Proteome of human endometrioid ovarian carcinoma tissue (1 to 303 of 6363)

Freshly frozen tumour pieces from patients with endometrioid ovarian carcinoma were powdered, lysed and digested, then analysed by label-free mass spectrometry. Endometrioid carcinoma is an epithelial ovarian cancer histotype that differs from high-grade serous carcinoma in genetics, outcome and treatment.

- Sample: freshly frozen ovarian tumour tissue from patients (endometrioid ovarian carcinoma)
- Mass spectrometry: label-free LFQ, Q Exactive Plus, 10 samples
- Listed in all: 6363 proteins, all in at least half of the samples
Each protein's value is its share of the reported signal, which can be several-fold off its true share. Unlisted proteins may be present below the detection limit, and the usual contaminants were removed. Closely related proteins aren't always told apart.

1. ALB – Albumin [P02768] — 7.1%
2. ACTG1 – Actin, cytoplasmic 2 [P63261] — 2.2%
3. VIM – Vimentin [P08670] — 1.3%
4. HBB – Hemoglobin subunit beta [P68871] — 1.2%
5. COL6A3 – Collagen alpha-3(VI) chain [P12111] — 1.1%
6. HBA1 – Hemoglobin subunit alpha [P69905] — 1%
7. IGHG1 – Immunoglobulin heavy constant gamma 1 [P01857] — 1%
8. TF – Serotransferrin [P02787] — 0.96%
9. MYH9 – Myosin-9 [P35579] — 0.88%
10. H4C1 – Histone H4 [P62805] — 0.85%
11. GAPDH – Glyceraldehyde-3-phosphate dehydrogenase [P04406] — 0.81%
12. KRT8 – Keratin, type II cytoskeletal 8 [P05787] — 0.8%
13. C3 – Complement C3 [P01024] — 0.8%
14. SERPINA1 – Alpha-1-antitrypsin [P01009] — 0.68%
15. EEF1A1/EEF1A1P5 – Elongation factor 1-alpha 1 [P68104] — 0.67%
16. KRT18 – Keratin, type I cytoskeletal 18 [P05783] — 0.66%
17. HSP90B1 – Endoplasmin [P14625] — 0.66%
18. TPI1 – Triosephosphate isomerase [P60174] — 0.63%
19. ENO1 – Alpha-enolase [P06733] — 0.61%
20. PKM – Pyruvate kinase PKM [P14618] — 0.59%
21. TUBB4B – Tubulin beta-4B chain [P68371] — 0.58%
22. ANXA2/ANXA2P2 – Annexin A2 [P07355] — 0.54%
23. FLNA – Filamin-A [P21333] — 0.52%
24. HSP90AA1 – Heat shock protein HSP 90-alpha [P07900] — 0.47%
25. H2BC18/H2BC9 – Histone H2B type 2-F [Q5QNW6] — 0.47%
26. KRT19 – Keratin, type I cytoskeletal 19 [P08727] — 0.45%
27. TUBA1A/TUBA3E – Tubulin alpha-1A chain [Q71U36] — 0.44%
28. PGK1 – Phosphoglycerate kinase 1 [P00558] — 0.42%
29. LDHA – L-lactate dehydrogenase A chain [P00338] — 0.4%
30. PDIA3 – Protein disulfide-isomerase A3 [P30101] — 0.4%
31. HP – Haptoglobin [P00738] — 0.39%
32. LMNA – Prelamin-A/C [P02545] — 0.39%
33. ACTN4 – Alpha-actinin-4 [O43707] — 0.37%
34. H2AC14/H2AC12/H2AJ/… – Histone H2A type 1-J [Q99878] — 0.37%
35. HSPA8 – Heat shock cognate 71 kDa protein [P11142] — 0.36%
36. AHNAK – Neuroblast differentiation-associated protein AHNAK [Q09666] — 0.36%
37. IGKC – Immunoglobulin kappa constant [P01834] — 0.36%
38. APOA1 – Apolipoprotein A-I [P02647] — 0.36%
39. YWHAE – 14-3-3 protein epsilon [P62258] — 0.36%
40. HSPA5 – Endoplasmic reticulum chaperone BiP [P11021] — 0.35%
41. H3-3A – Histone H3.3 [P84243] — 0.34%
42. EEF2 – Elongation factor 2 [P13639] — 0.34%
43. CLTC – Clathrin heavy chain 1 [Q00610] — 0.34%
44. COL6A1 – Collagen alpha-1(VI) chain [P12109] — 0.34%
45. CALR – Calreticulin [P27797] — 0.33%
46. PRDX1 – Peroxiredoxin-1 [Q06830] — 0.32%
47. ALDOA – Fructose-bisphosphate aldolase A [P04075] — 0.32%
48. ANXA5 – Annexin A5 [P08758] — 0.31%
49. FGG – Fibrinogen gamma chain [P02679] — 0.31%
50. IGLC2/IGLC3 – Immunoglobulin lambda constant 2 [P0DOY2] — 0.31%
51. ATP5F1B – ATP synthase F(1) complex subunit beta, mitochondrial [P06576] — 0.31%
52. FGA – Fibrinogen alpha chain [P02671] — 0.31%
53. PPIA – Peptidyl-prolyl cis-trans isomerase A [P62937] — 0.31%
54. FGB – Fibrinogen beta chain [P02675] — 0.29%
55. COL1A1 – Collagen alpha-1(I) chain [P02452] — 0.29%
56. ATP5F1A – ATP synthase F(1) complex subunit alpha, mitochondrial [P25705] — 0.27%
57. PLEC – Plectin [Q15149] — 0.27%
58. HSPD1 – 60 kDa heat shock protein, mitochondrial [P10809] — 0.27%
59. FN1 – Fibronectin [P02751] — 0.26%
60. ANXA1 – Annexin A1 [P04083] — 0.26%
61. GSTP1 – Glutathione S-transferase P [P09211] — 0.25%
62. HNRNPA2B1 – Heterogeneous nuclear ribonucleoproteins A2/B1 [P22626] — 0.24%
63. HSPA1B/HSPA1A – Heat shock 70 kDa protein 1B [P0DMV9] — 0.24%
64. HNRNPK – Heterogeneous nuclear ribonucleoprotein K [P61978] — 0.24%
65. P4HB – Protein disulfide-isomerase [P07237] — 0.24%
66. LDHB – L-lactate dehydrogenase B chain [P07195] — 0.24%
67. PIGR – Polymeric immunoglobulin receptor [P01833] — 0.24%
68. IGHA1 – Immunoglobulin heavy constant alpha 1 [P01876] — 0.24%
69. TKT – Transketolase [P29401] — 0.23%
70. ACTA2 – Actin, aortic smooth muscle [P62736] — 0.23%
71. C4A – Complement C4-A [P0C0L4] — 0.23%
72. DYNC1H1 – Cytoplasmic dynein 1 heavy chain 1 [Q14204] — 0.22%
73. SPTAN1 – Spectrin alpha chain, non-erythrocytic 1 [Q13813] — 0.22%
74. COL1A2 – Collagen alpha-2(I) chain [P08123] — 0.22%
75. GSN – Gelsolin [P06396] — 0.22%
76. CNDP2 – Cytosolic non-specific dipeptidase [Q96KP4] — 0.22%
77. COL6A2 – Collagen alpha-2(VI) chain [P12110] — 0.21%
78. PDIA4 – Protein disulfide-isomerase A4 [P13667] — 0.21%
79. CANX – Calnexin [P27824] — 0.2%
80. HSP90AB1 – Heat shock protein HSP 90-beta [P08238] — 0.2%
81. RPS27A – Ubiquitin-ribosomal protein eS31 fusion protein [P62979] — 0.2%
82. H2AC21 – Histone H2A type 2-B [Q8IUE6] — 0.2%
83. VCP – Transitional endoplasmic reticulum ATPase [P55072] — 0.19%
84. PFN1 – Profilin-1 [P07737] — 0.19%
85. IQGAP1 – Ras GTPase-activating-like protein IQGAP1 [P46940] — 0.19%
86. PPIB – Peptidyl-prolyl cis-trans isomerase B [P23284] — 0.19%
87. PRKDC – DNA-dependent protein kinase catalytic subunit [P78527] — 0.19%
88. TLN1 – Talin-1 [Q9Y490] — 0.19%
89. A2M – Alpha-2-macroglobulin [P01023] — 0.19%
90. CFL1 – Cofilin-1 [P23528] — 0.18%
91. FBN1 – Fibrillin-1 [P35555] — 0.18%
92. UBA1 – Ubiquitin-like modifier-activating enzyme 1 [P22314] — 0.18%
93. SPTBN1 – Spectrin beta chain, non-erythrocytic 1 [Q01082] — 0.18%
94. HPX – Hemopexin [P02790] — 0.18%
95. HNRNPU – Heterogeneous nuclear ribonucleoprotein U [Q00839] — 0.18%
96. H1-4 – Histone H1.4 [P10412] — 0.18%
97. ACTN1 – Alpha-actinin-1 [P12814] — 0.17%
98. GPI – Glucose-6-phosphate isomerase [P06744] — 0.17%
99. YWHAZ – 14-3-3 protein zeta/delta [P63104] — 0.17%
100. MDH2 – Malate dehydrogenase, mitochondrial [P40926] — 0.17%
101. PRDX6 – Peroxiredoxin-6 [P30041] — 0.17%
102. MSN – Moesin [P26038] — 0.17%
103. COL12A1 – Collagen alpha-1(XII) chain [Q99715] — 0.16%
104. IGHG2 – Immunoglobulin heavy constant gamma 2 [P01859] — 0.16%
105. GC – Vitamin D-binding protein [P02774] — 0.16%
106. HSPG2 – Basement membrane-specific heparan sulfate proteoglycan core protein [P98160] — 0.16%
107. PEBP1 – Phosphatidylethanolamine-binding protein 1 [P30086] — 0.15%
108. NCL – Nucleolin [P19338] — 0.15%
109. GDI2 – Rab GDP dissociation inhibitor beta [P50395] — 0.15%
110. NPM1 – Nucleophosmin [P06748] — 0.15%
111. SERPINH1 – Serpin H1 [P50454] — 0.15%
112. PRDX2 – Peroxiredoxin-2 [P32119] — 0.15%
113. NME2 – Nucleoside diphosphate kinase B [P22392] — 0.14%
114. VCL – Vinculin [P18206] — 0.14%
115. EPHX1 – Epoxide hydrolase 1 [P07099] — 0.14%
116. FLNB – Filamin-B [O75369] — 0.14%
117. GANAB – Neutral alpha-glucosidase AB [Q14697] — 0.14%
118. DSP – Desmoplakin [P15924] — 0.14%
119. TAGLN – Transgelin [Q01995] — 0.13%
120. CP – Ceruloplasmin [P00450] — 0.13%
121. SERPINA3 – Alpha-1-antichymotrypsin [P01011] — 0.13%
122. LUM – Lumican [P51884] — 0.13%
123. XRCC5 – X-ray repair cross-complementing protein 5 [P13010] — 0.13%
124. XRCC6 – X-ray repair cross-complementing protein 6 [P12956] — 0.13%
125. H1-0 – Histone H1.0 [P07305] — 0.12%
126. COL14A1 – Collagen alpha-1(XIV) chain [Q05707] — 0.12%
127. SFN – 14-3-3 protein sigma [P31947] — 0.12%
128. EIF4A1 – Eukaryotic initiation factor 4A-I [P60842] — 0.12%
129. HNRNPA3 – Heterogeneous nuclear ribonucleoprotein A3 [P51991] — 0.12%
130. HNRNPM – Heterogeneous nuclear ribonucleoprotein M [P52272] — 0.12%
131. HSPB1 – Heat shock protein beta-1 [P04792] — 0.12%
132. PPA1 – Inorganic pyrophosphatase [Q15181] — 0.12%
133. CKAP4 – Cytoskeleton-associated protein 4 [Q07065] — 0.12%
134. LMNB1 – Lamin-B1 [P20700] — 0.12%
135. HMGB1 – High mobility group protein B1 [P09429] — 0.12%
136. CAP1 – Adenylyl cyclase-associated protein 1 [Q01518] — 0.12%
137. PDIA6 – Protein disulfide-isomerase A6 [Q15084] — 0.12%
138. ORM1 – Alpha-1-acid glycoprotein 1 [P02763] — 0.12%
139. CTSB – Cathepsin B [P07858] — 0.11%
140. ANXA4 – Annexin A4 [P09525] — 0.11%
141. IDH1 – Isocitrate dehydrogenase [NADP] cytoplasmic [O75874] — 0.11%
142. CSE1L – Exportin-2 [P55060] — 0.11%
143. ANXA6 – Annexin A6 [P08133] — 0.11%
144. TAGLN2 – Transgelin-2 [P37802] — 0.11%
145. HNRNPA1 – Heterogeneous nuclear ribonucleoprotein A1 [P09651] — 0.11%
146. PGAM1 – Phosphoglycerate mutase 1 [P18669] — 0.11%
147. NIT2 – Omega-amidase NIT2 [Q9NQR4] — 0.11%
148. DPYSL3 – Dihydropyrimidinase-related protein 3 [Q14195] — 0.11%
149. HNRNPC – Heterogeneous nuclear ribonucleoproteins C1/C2 [P07910] — 0.11%
150. SLC25A6 – ADP/ATP translocase 3 [P12236] — 0.11%
151. HSPA9 – Stress-70 protein, mitochondrial [P38646] — 0.11%
152. WDR1 – WD repeat-containing protein 1 [O75083] — 0.11%
153. TUBB – Tubulin beta chain [P07437] — 0.11%
154. CTSD – Cathepsin D [P07339] — 0.11%
155. LGALS1 – Galectin-1 [P09382] — 0.11%
156. CFH – Complement factor H [P08603] — 0.11%
157. S100A11 – Protein S100-A11 [P31949] — 0.11%
158. YWHAB – 14-3-3 protein beta/alpha [P31946] — 0.11%
159. SFPQ – Splicing factor, proline- and glutamine-rich [P23246] — 0.1%
160. RPS3A – Small ribosomal subunit protein eS1 [P61247] — 0.1%
161. DDX39B – Spliceosome RNA helicase DDX39B [Q13838] — 0.1%
162. TGFBI – Transforming growth factor-beta-induced protein ig-h3 [Q15582] — 0.1%
163. MIF – Macrophage migration inhibitory factor [P14174] — 0.1%
164. TALDO1 – Transaldolase [P37837] — 0.099%
165. CALD1 – Caldesmon [Q05682] — 0.099%
166. H1-5 – Histone H1.5 [P16401] — 0.099%
167. RPN1 – Dolichyl-diphosphooligosaccharide--protein glycosyltransferase subunit 1 [P04843] — 0.098%
168. COPA – Coatomer subunit alpha [P53621] — 0.098%
169. SERPINC1 – Antithrombin-III [P01008] — 0.098%
170. LCP1 – Plastin-2 [P13796] — 0.098%
171. SOD2 – Superoxide dismutase [Mn], mitochondrial [P04179] — 0.098%
172. RPS3 – Small ribosomal subunit protein uS3 [P23396] — 0.097%
173. MYL6 – Myosin light polypeptide 6 [P60660] — 0.097%
174. MYH10 – Myosin-10 [P35580] — 0.097%
175. RAN – GTP-binding nuclear protein Ran [P62826] — 0.096%
176. IGHG3 – Immunoglobulin heavy constant gamma 3 [P01860] — 0.096%
177. LTF – Lactotransferrin [P02788] — 0.095%
178. HADHA – Trifunctional enzyme subunit alpha, mitochondrial [P40939] — 0.094%
179. RPL4 – Large ribosomal subunit protein uL4 [P36578] — 0.094%
180. IDH2 – Isocitrate dehydrogenase [NADP], mitochondrial [P48735] — 0.094%
181. TPM3 – Tropomyosin alpha-3 chain [P06753] — 0.094%
182. EEF1G – Elongation factor 1-gamma [P26641] — 0.094%
183. DHX9 – ATP-dependent RNA helicase A [Q08211] — 0.094%
184. TUFM – Elongation factor Tu, mitochondrial [P49411] — 0.093%
185. TPM1 – Tropomyosin alpha-1 chain [P09493] — 0.093%
186. CFB – Complement factor B [P00751] — 0.092%
187. APOB – Apolipoprotein B-100 [P04114] — 0.092%
188. PRKCSH – Glucosidase 2 subunit beta [P14314] — 0.091%
189. S100A6 – Protein S100-A6 [P06703] — 0.091%
190. CLU – Clusterin [P10909] — 0.09%
191. PTBP1 – Polypyrimidine tract-binding protein 1 [P26599] — 0.09%
192. FASN – Fatty acid synthase [P49327] — 0.09%
193. RRBP1 – Ribosome-binding protein 1 [Q9P2E9] — 0.089%
194. RPN2 – Dolichyl-diphosphooligosaccharide--protein glycosyltransferase subunit 2 [P04844] — 0.089%
195. MACROH2A1 – Core histone macro-H2A.1 [O75367] — 0.088%
196. SELENBP1 – Methanethiol oxidase [Q13228] — 0.088%
197. RPLP0/RPLP0P6 – Large ribosomal subunit protein uL10 [P05388] — 0.088%
198. ATP1A1 – Sodium/potassium-transporting ATPase subunit alpha-1 [P05023] — 0.088%
199. TTR – Transthyretin [P02766] — 0.087%
200. CLIC1 – Chloride intracellular channel protein 1 [O00299] — 0.086%
201. SOD1 – Superoxide dismutase [Cu-Zn] [P00441] — 0.086%
202. BGN – Biglycan [P21810] — 0.085%
203. APEX1 – DNA repair nuclease/redox regulator APEX1 [P27695] — 0.085%
204. RACK1 – Small ribosomal subunit protein RACK1 [P63244] — 0.084%
205. SET – Protein SET [Q01105] — 0.084%
206. PARK7 – Parkinson disease protein 7 [Q99497] — 0.083%
207. KRT7 – Keratin, type II cytoskeletal 7 [P08729] — 0.083%
208. CAND1 – Cullin-associated NEDD8-dissociated protein 1 [Q86VP6] — 0.083%
209. HSPE1 – 10 kDa heat shock protein, mitochondrial [P61604] — 0.082%
210. RPLP2 – Large ribosomal subunit protein P2 [P05387] — 0.082%
211. ACTR3 – Actin-related protein 3 [P61158] — 0.081%
212. MVP – Major vault protein [Q14764] — 0.081%
213. RPL6 – Large ribosomal subunit protein eL6 [Q02878] — 0.081%
214. MYH11 – Myosin-11 [P35749] — 0.081%
215. KIF1C – Kinesin-like protein KIF1C [O43896] — 0.081%, found in 9 of 10
216. AKR1A1 – Aldo-keto reductase family 1 member A1 [P14550] — 0.081%
217. RPS9 – Small ribosomal subunit protein uS4 [P46781] — 0.08%
218. CCT3 – T-complex protein 1 subunit gamma [P49368] — 0.08%
219. ILF3 – Interleukin enhancer-binding factor 3 [Q12906] — 0.08%
220. PHB2 – Prohibitin-2 [Q99623] — 0.079%
221. HNRNPH1 – Heterogeneous nuclear ribonucleoprotein H [P31943] — 0.079%
222. TUBA1B – Tubulin alpha-1B chain [P68363] — 0.078%
223. DEFA3/DEFA1 – Neutrophil defensin 3 [P59666] — 0.078%
224. GSR – Glutathione reductase, mitochondrial [P00390] — 0.077%
225. VDAC1 – Non-selective voltage-gated ion channel VDAC1 [P21796] — 0.077%
226. ARF5 – ADP-ribosylation factor 5 [P84085] — 0.076%
227. NUMA1 – Nuclear mitotic apparatus protein 1 [Q14980] — 0.076%
228. HNRNPD – Heterogeneous nuclear ribonucleoprotein D0 [Q14103] — 0.076%
229. EPRS1 – Bifunctional glutamate/proline--tRNA ligase [P07814] — 0.076%
230. RPL7 – Large ribosomal subunit protein uL30 [P18124] — 0.076%
231. RPL3 – Large ribosomal subunit protein uL3 [P39023] — 0.076%
232. RPSA – Small ribosomal subunit protein uS2 [P08865] — 0.075%
233. TXNDC5 – Thioredoxin domain-containing protein 5 [Q8NBS9] — 0.075%
234. LGALS3BP – Galectin-3-binding protein [Q08380] — 0.075%
235. ARPC2 – Actin-related protein 2/3 complex subunit 2 [O15144] — 0.075%
236. APOH – Beta-2-glycoprotein 1 [P02749] — 0.075%
237. LRPPRC – Leucine-rich PPR motif-containing protein, mitochondrial [P42704] — 0.074%
238. AHCY – Adenosylhomocysteinase [P23526] — 0.074%
239. YWHAQ – 14-3-3 protein theta [P27348] — 0.074%
240. AHSG – Alpha-2-HS-glycoprotein [P02765] — 0.074%
241. CTNNA1 – Catenin alpha-1 [P35221] — 0.073%
242. HNRNPR – Heterogeneous nuclear ribonucleoprotein R [O43390] — 0.073%
243. HNRNPL – Heterogeneous nuclear ribonucleoprotein L [P14866] — 0.073%
244. EMILIN1 – EMILIN-1 [Q9Y6C2] — 0.073%
245. MUC5B – Mucin-5B [Q9HC84] — 0.073%
246. PPP2R1A – Serine/threonine-protein phosphatase 2A 65 kDa regulatory subunit A alpha isoform [P30153] — 0.073%
247. S100A9 – Protein S100-A9 [P06702] — 0.073%
248. ADH5 – Alcohol dehydrogenase class-3 [P11766] — 0.072%
249. MDH1 – Malate dehydrogenase, cytoplasmic [P40925] — 0.072%
250. IGHG4 – Immunoglobulin heavy constant gamma 4 [P01861] — 0.072%
251. COL2A1 – Collagen alpha-1(II) chain [P02458] — 0.072%
252. RPL7A – Large ribosomal subunit protein eL8 [P62424] — 0.072%
253. CAPS – Calcyphosin [Q13938] — 0.072%
254. PSME1 – Proteasome activator complex subunit 1 [Q06323] — 0.072%
255. ACO2 – Aconitate hydratase, mitochondrial [Q99798] — 0.071%
256. PCBP1 – Poly(rC)-binding protein 1 [Q15365] — 0.071%
257. LGALS3 – Galectin-3 [P17931] — 0.071%
258. RPS4X/RPS4Y2 – Small ribosomal subunit protein eS4, X isoform [P62701] — 0.071%
259. MATR3 – Matrin-3 [P43243] — 0.07%
260. HYOU1 – Hypoxia up-regulated protein 1 [Q9Y4L1] — 0.07%
261. RBMX – RNA-binding motif protein, X chromosome [P38159] — 0.07%
262. ATIC – Bifunctional purine biosynthesis protein ATIC [P31939] — 0.07%
263. PLG – Plasminogen [P00747] — 0.069%
264. SERPING1 – Plasma protease C1 inhibitor [P05155] — 0.069%
265. S100A8 – Protein S100-A8 [P05109] — 0.069%
266. MYL12A/MYL12B – Myosin regulatory light chain 12A [P19105] — 0.069%
267. PRDX3 – Thioredoxin-dependent peroxide reductase, mitochondrial [P30048] — 0.068%
268. RCN1 – Reticulocalbin-1 [Q15293] — 0.068%
269. RPS7 – Small ribosomal subunit protein eS7 [P62081] — 0.068%
270. DDX17 – Probable ATP-dependent RNA helicase DDX17 [Q92841] — 0.068%
271. RNH1 – Ribonuclease inhibitor [P13489] — 0.067%
272. PARP1 – Poly [ADP-ribose] polymerase 1 [P09874] — 0.066%
273. LAMC1 – Laminin subunit gamma-1 [P11047] — 0.066%
274. ALDH9A1 – 4-trimethylaminobutyraldehyde dehydrogenase [P49189] — 0.066%
275. CTNNB1 – Catenin beta-1 [P35222] — 0.065%
276. OGN – Mimecan [P20774] — 0.065%
277. CCT4 – T-complex protein 1 subunit delta [P50991] — 0.065%
278. SND1 – Staphylococcal nuclease domain-containing protein 1 [Q7KZF4] — 0.064%
279. LAP3 – Cytosol aminopeptidase [P28838] — 0.064%
280. HSPA4 – Heat shock 70 kDa protein 4 [P34932] — 0.064%
281. CSTB – Cystatin-B [P04080] — 0.064%
282. PTMA – Prothymosin alpha [P06454] — 0.064%
283. SLC25A3 – Solute carrier family 25 member 3 [Q00325] — 0.063%
284. KPNB1 – Importin subunit beta-1 [Q14974] — 0.063%
285. FKBP4 – Peptidyl-prolyl cis-trans isomerase FKBP4 [Q02790] — 0.063%
286. RPS2 – Small ribosomal subunit protein uS5 [P15880] — 0.063%
287. PRDX5 – Peroxiredoxin-5, mitochondrial [P30044] — 0.063%
288. STIP1 – Stress-induced-phosphoprotein 1 [P31948] — 0.063%
289. CCT2 – T-complex protein 1 subunit beta [P78371] — 0.063%
290. LMAN1 – Protein ERGIC-53 [P49257] — 0.062%
291. LMNB2 – Lamin-B2 [Q03252] — 0.062%
292. PGD – 6-phosphogluconate dehydrogenase, decarboxylating [P52209] — 0.062%
293. HDGF – Hepatoma-derived growth factor [P51858] — 0.062%
294. NONO – Non-POU domain-containing octamer-binding protein [Q15233] — 0.062%
295. TRIM28 – Transcription intermediary factor 1-beta [Q13263] — 0.062%
296. FBLN1 – Fibulin-1 [P23142] — 0.062%
297. CCT5 – T-complex protein 1 subunit epsilon [P48643] — 0.061%
298. CCT8 – T-complex protein 1 subunit theta [P50990] — 0.061%
299. ATP2A2 – Sarcoplasmic/endoplasmic reticulum calcium ATPase 2 [P16615] — 0.061%
300. JUP – Junction plakoglobin [P14923] — 0.061%
301. PHB1 – Prohibitin 1 [P35232] — 0.061%
302. F13A1 – Coagulation factor XIII A chain [P00488] — 0.061%
303. EZR – Ezrin [P15311] — 0.061%

Albumin, haemoglobin chains, transferrin, complement C3 and immunoglobulins rank near the top, reflecting blood and plasma retained in the tumour tissue. Epithelial keratins 8, 18 and 19 rank below these blood proteins and below vimentin (which endometrioid carcinoma cells can also express) and collagen VI, so the samples are a mixture of carcinoma, stroma and blood rather than pure tumour epithelium.